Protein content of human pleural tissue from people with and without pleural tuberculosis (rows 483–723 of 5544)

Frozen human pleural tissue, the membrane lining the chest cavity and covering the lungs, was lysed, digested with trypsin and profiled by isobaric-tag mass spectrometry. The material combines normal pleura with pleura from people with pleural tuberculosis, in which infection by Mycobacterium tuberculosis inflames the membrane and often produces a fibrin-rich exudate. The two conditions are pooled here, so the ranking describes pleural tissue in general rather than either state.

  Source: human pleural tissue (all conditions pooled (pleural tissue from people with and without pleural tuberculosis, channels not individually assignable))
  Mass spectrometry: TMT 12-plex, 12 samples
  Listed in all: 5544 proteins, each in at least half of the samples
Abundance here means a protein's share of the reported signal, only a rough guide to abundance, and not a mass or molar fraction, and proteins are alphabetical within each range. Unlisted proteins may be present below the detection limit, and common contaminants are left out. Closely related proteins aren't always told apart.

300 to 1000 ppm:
  ACE
  ACSL4
  ACTC1
  AEBP1
  AFG3L2
  AHCY
  AHCYL1
  AK2
  AKAP13
  ALDH2
  ANPEP
  ANXA11
  ANXA7
  AP2A2
  APAF1
  APOD
  ARF1
  ARHGAP1
  ARHGAP25
  ASAH1
  ATM
  ATP2B4
  ATP6V1C1
  BASP1
  BAZ1B
  BMP1
  BTK
  C8A
  CALD1
  CALU
  CAPN2
  CAVIN1
  CBR1
  CCT6A
  CCT7
  CD38
  CNOT1
  COL5A1
  COPG1
  CORO7
  COTL1
  CPNE3
  CPT2
  CTNNB1
  CTSG
  DAB2
  DARS1
  DDX1
  DDX19A
  DDX39B
  DDX46
  DECR1
  DMXL2
  DNAJC3
  DST
  ECM1
  EEF1D
  EFEMP1
  EFTUD2
  EIF3B
  EIF5A
  EMILIN1
  EML3
  EML4
  EPB41
  EPB41L3
  EPB42
  EPS15
  ERAP2
  ERC1
  ERLIN2
  ERP29
  ERP44
  ESYT1
  EXOC1
  EXOC2
  EXOC4
  F5
  FAP
  FBLN2
  FBP1
  FKBP4
  FMNL1
  FMNL2
  FSCN1
  G6PD
  GAPVD1
  GART
  GBP4
  GBP5
  GFM1
  GPX1
  GPX3
  GSPT1
  GSS
  GTF2I
  H1-5
  H2AX
  H3-4
  HEXB
  HK2
  HM13
  HNRNPA1
  HNRNPA2B1
  HNRNPC
  IARS2
  IFIT3
  IGHG3
  IGLL5
  ILK
  ITGAM
  ITGAX
  ITIH1
  ITIH3
  ITSN2
  LARP1
  LARS1
  LASP1
  LDHB
  LETM1
  LIMA1
  LMAN1
  LMAN2
  LRPAP1
  LRRFIP1
  LUZP1
  MACROH2A1
  MATR3
  MIA3
  MMRN1
  MNDA
  MOGS
  MTDH
  MTREX
  MYCBP2
  NAA15
  NAMPT
  NASP
  NBAS
  NFKB1
  NID1
  NOLC1
  NSUN2
  NUP205
  OAS2
  OAS3
  OPA1
  OS9
  P3H1
  PAK2
  PARP9
  PCBP1
  PCK2
  PDIA6
  PDLIM5
  PFKP
  PGAM1
  PGM2
  PI4KA
  PITPNB
  PLCG2
  PLOD3
  PLXNB2
  PML
  PNP
  PPL
  PPP2R1A
  PRDX2
  PRDX6
  PREX1
  PRKAR1A
  PRKCD
  PRPF6
  PRRC2C
  PSMA3
  PSMA7
  PSMC2
  PSMC6
  PSMD13
  PSMD6
  PSME1
  PTPN23
  PTPN6
  PYGB
  QARS1
  RAB1A
  RAB3GAP2
  RABEP1
  RAD23B
  RAI14
  RARS1
  RIGI
  RNPEP
  RO60
  RPL11
  RPL4
  RPL6
  RTCB
  RUVBL2
  S100A4
  SAFB
  SAMD9L
  SEC16A
  SELENBP1
  SEPTIN2
  SEPTIN6
  SERBP1
  SERPINB6
  SERPINB9
  SERPINF1
  SF3B3
  SH3KBP1
  SH3PXD2B
  SKIC3
  SLC25A5
  SLK
  SNX2
  SNX6
  SRP54
  SRP68
  SRP72
  SRPRA
  ST13
  STK4
  STRAP
  STT3A
  SWAP70
  TAOK3
  TARS1
  TCERG1
  TES
  THBS2
  TMED2
  TMEM214
  TNS3
  TXNRD1
  USP7
  VDAC2
  WDR44
  XPO7
  YWHAG